**Parp10 Protein mono-ADP-ribosyltransferase PARP10 in Mus musculus**

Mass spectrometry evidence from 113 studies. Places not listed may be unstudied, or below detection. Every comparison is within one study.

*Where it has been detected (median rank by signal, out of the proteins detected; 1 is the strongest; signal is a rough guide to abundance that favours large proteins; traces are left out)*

- γδT17 cells: no. 1400 of 6100 (1 study)
- reticulocytes: no. 1200 of 2500 (1 study)
- Th17 cells: no. 1900 of 6000 (1 study)
- induced regulatory T cells: no. 1600 of 3800 (1 study)
- ML-1 cells: no. 2100 of 7000 (1 study)
- immortalized bone marrow-derived macrophages: no. 2200 of 5100 (1 study)
- bone marrow neutrophils: no. 2200 of 4200 (1 study)
- RAW264.7 cells: no. 2400 of 4900 (1 study)
- NIH-3T3 cells: no. 2900 of 6800 (1 study)
- cytotoxic T cells: no. 3100 of 6700 (4 studies, 1800 to 3500)
- spinal cord macrophages: no. 3500 of 8400 (1 study)
- E0771 cells: no. 3000 of 6000 (1 study)
- fibroblasts: no. 2700 of 4800 (1 study)
- cultured microglia: no. 3400 of 7000 (1 study)
- pericytes: no. 2900 of 5000 (1 study)
- bEnd.3 cells: no. 3000 of 5300 (2 studies, 2400 to 3600)
- bone marrow-derived macrophages: no. 3300 of 6300 (5 studies, 2400 to 4000)
- CD8+ T cells: no. 3500 of 6900 (8 studies, middle half 2800 to 4600)
- liver endothelial cells: no. 2700 of 4100 (1 study)
- lung neutrophils: no. 2800 of 4200 (1 study)
- epididymal white adipose tissue: no. 3600 of 6700 (2 studies, 3200 to 4100)
- Th2 cells: no. 3800 of 7200 (2 studies, 3300 to 4200)
- Ba/F3 cells: no. 3400 of 5700 (1 study)
- liver sinusoidal endothelial cells: no. 3600 of 6500 (1 study)
- preosteoclasts: no. 3400 of 5600 (1 study)
- podocytes: no. 3900 of 7400 (1 study)
- CD4+ T cells: no. 3900 of 7100 (6 studies, 2300 to 4900)
- blood progenitor cells: no. 4200 of 8300 (1 study)
- AML cells: no. 3500 of 5600 (1 study)
- activated B cells: no. 4200 of 7800 (2 studies, 3700 to 4700)
- lung tumor: no. 3500 of 5500 (1 study)
- Hepa 1-6 cells: no. 4300 of 7800 (1 study)
- T cells: no. 4000 of 6800 (2 studies, 3500 to 4600)
- MH22a cells: no. 3900 of 6300 (1 study)
- liver: no. 4000 of 6500 (16 studies, middle half 3300 to 4600)
- lung: no. 3900 of 6300 (3 studies, 2700 to 4200)
- ileum: no. 4000 of 6100 (1 study)
- B cells: no. 4200 of 6800 (2 studies, 4100 to 4300)
- BV-2 cells: no. 4400 of 7100 (2 studies, 4100 to 4700)
- proximal colon: no. 4000 of 5900 (1 study)
- embryonic fibroblasts: no. 4700 of 7700 (3 studies, 4300 to 5000)
- adipose tissue: no. 4300 of 6500 (1 study)
- lung fibroblasts: no. 4500 of 7100 (1 study)
- thymus: no. 4800 of 7900 (2 studies, 4800 to 4900)
- spleen: no. 4900 of 8200 (6 studies, 2800 to 5900)
- colon: no. 5300 of 9400 (2 studies, 4900 to 5700)
- microglia: no. 4700 of 7400 (1 study)
- MutuDC cells: no. 4500 of 6400 (1 study)
- bone marrow: no. 4900 of 7600 (2 studies, 4400 to 5500)
- peritoneal macrophages: no. 4700 of 6800 (1 study)
- pancreatic islets: no. 5200 of 8500 (2 studies, 4700 to 5800)
- hepatocytes: no. 5000 of 7700 (2 studies, 4800 to 5300)
- brain: no. 5900 of 11000 (1 study)
- kidney: no. 6100 of 11000 (1 study)
- subcutaneous adipose tissue: no. 5500 of 8700 (1 study)
- IMG microglial cells: no. 5400 of 8100 (1 study)
- glomeruli: no. 6000 of 9700 (1 study)
- visceral adipose tissue: no. 5700 of 8700 (1 study)

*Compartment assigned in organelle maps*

- cytoplasm: liver

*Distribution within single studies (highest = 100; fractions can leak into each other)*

- cultured microglia 100, BV-2 cells 35, microglia 17

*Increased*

- LPS + IL-4 stimulation vs naive, in primary B cells from mouse lymph nodes, activated in culture: 2.2× (n=3)
- LPS and IL-4 (24 h) vs naive, in CD19+ B cells sorted from lymph nodes of adult C57BL/6 mice: 1.9× (n=3)
- LPS (24 h) vs untreated, wild type, in bone marrow-derived macrophages from mice: 5.1× (n=3)
- LPS (48 h) vs untreated, wild type, in bone marrow-derived macrophages from mice: 4.8× (n=3)
- T-cadherin siRNA vs control siRNA, in C2C12 mouse myotubes: 2× (n=4)
- Dmxl1 and Dmxl2 double knockout vs control sgRNA, in conditioned Opti-MEM medium (secretome) of doxycycline-induced Cas9 mouse embryonic fibroblasts: 2.1× (n=5)
- 2i + LIF medium vs serum + LIF medium, in 46C mouse embryonic stem cells: 44× (n=2)
- Ctu1 knockout vs control, both with 50 nM rapamycin, in mouse EPP2 pancreatic cancer cells with doxycycline-induced Cas9: 1.9× (n=5)
- Elp3 knockout vs control, both with 50 nM rapamycin, in mouse EPP2 pancreatic cancer cells with doxycycline-induced Cas9: 1.8× (n=5)
- 50 nM rapamycin (40 h) vs DMSO in Ctu1 knockout cells, in mouse EPP2 pancreatic cancer cells with doxycycline-induced Cas9: 2.5× (n=5)
- 50 nM rapamycin (40 h) vs DMSO in Elp3 knockout cells, in mouse EPP2 pancreatic cancer cells with doxycycline-induced Cas9: 2.3× (n=5)
- LPS (24 h) vs untreated, in wild type cells, in immortalized adult-derived mouse microglial (IMG) cells: 2.5× (n=3)
- LPS (24 h) vs untreated, in Kdm5b knockout cells, in immortalized adult-derived mouse microglial (IMG) cells: 1.7× (n=3)
- LPS (6 h) vs untreated, in MARCKS knockout cells, in immortalized mouse macrophages with CRISPR MARCKS knockout: 4.3× (n=3)
- LPS (24 h) vs untreated, in MARCKS knockout cells, in immortalized mouse macrophages with CRISPR MARCKS knockout: 5.4× (n=3)
- hepatocyte-specific HyD-LIR-Venus expression (Alb-Cre) vs HyD-LIR flox/flox control without Cre, in livers of 5-week-old HyD-LIR flox/flox mice: 2.2×
- hepatocyte-specific Atg7 knockout vs control, in cytoplasmic fraction of livers from 3-month-old C57BL/6 mice: 4.8×
- hepatocyte Atg7 knockout with p62 S351A vs control, in cytoplasmic fraction of livers from 3-month-old C57BL/6 mice: 2.8×
- LPS (100 ng/ml, 24 h) vs untrained, in macrophages differentiated in culture from mouse Hoxb8 progenitors with M-CSF: 2.7× (n=4)
- poly(I:C) (10 µg/ml, 24 h) vs untrained, in macrophages differentiated in culture from mouse Hoxb8 progenitors with M-CSF: 2.9× (n=4)
- osmotic stress (sucrose 450 mosm/L, 24 h) vs control medium, both mock transfected, in mouse embryonic fibroblast (MEF) cells: 2.3× (n=5)
- CpG vs mock, in MutuDC dendritic cell line from mouse: 1.7× (n=3)
- IFN-γ and LPS (24 h) vs untreated, in mouse RAW264.7 macrophage cell line: 3.1× (n=3, technical repeats)
- LPS vs untreated, in ROSA control knockout cells, in RAW264.7-Dox-Cas9 mouse macrophage cells with Cas9 induced by doxycycline: 3× (n=3)
- high-fat diet, L-NAME and chronic hypoxia vs standard chow diet, in right ventricle of adult mice: 1.9× (n=4)
- chronic hypoxia vs standard chow diet (normoxia), in right ventricle of adult mice: 1.8× (n=4)

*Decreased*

- activated vs naive, in primary B cells from mouse lymph nodes: 2.6× (n=3)
- anti-CD40 (40 h) vs naive, in B cells purified from lymph nodes of adult C57BL/6 mice: 1.6× (n=3)
- anti-IgM (40 h) vs naive, in B cells purified from lymph nodes of adult C57BL/6 mice: 3.8× (n=3)
- anti-IgM + anti-CD40 (40 h) vs naive, in B cells purified from lymph nodes of adult C57BL/6 mice: 1.9× (n=3)
- anti-IgM + anti-CD40 + IL-4 (40 h) vs naive, in B cells purified from lymph nodes of adult C57BL/6 mice: 2.1× (n=3)
- anti-IgM + IL-4 (40 h) vs naive, in B cells purified from lymph nodes of adult C57BL/6 mice: 1.5× (n=3)
- Igf2 GGCT motif deletion vs wild type, in C2C12 mouse myoblast cell lysates: 1.5×
- CD3/CD28 stimulation for 48 h vs not stimulated, Foxk1 knockout, in CD8+ T cells from wild-type mice: 1.6× (n=4)
- wild-type C. rodentium-attached cells (6 dpi) vs uninfected, in EpCAM+ colonic epithelial cells sorted from distal colon of C57BL/6 mice: 1.3× (n=3)
- CRM12 C. rodentium-attached cells (6 dpi) vs uninfected, in EpCAM+ colonic epithelial cells sorted from distal colon of C57BL/6 mice: 1.4× (n=3)
- 96 h vs 0 h, in mouse embryonic stem cell-derived gastruloids: quantified only in 0 h (n=3)
- 120 h vs 0 h, in mouse embryonic stem cell-derived gastruloids: quantified only in 0 h (n=3)
- Kdm5b knockout pool vs wild type, both with LPS for 24 h, in immortalized adult-derived mouse microglial (IMG) cells: 1.7× (n=3)
- p62 T352A knock-in vs p62 wild type, both with hepatocyte Atg7 knockout, in cytoplasmic fraction of livers from 3-month-old C57BL/6 mice: 2.5×
- IL-4 vs untreated, in cultured primary mouse mast cells: 1.8× (n=4)
- low arginine vs normal arginine medium, both with DMSO, in mouse MBEC4 brain microvascular endothelial cells: 1.5× (n=3)
- low arginine vs normal arginine medium, both with GCN2iB, in mouse MBEC4 brain microvascular endothelial cells: 1.7× (n=3)

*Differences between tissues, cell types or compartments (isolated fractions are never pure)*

- kidney vs liver, ZT10, in Mus musculus nuclear extract: 2.1× lower (n=3)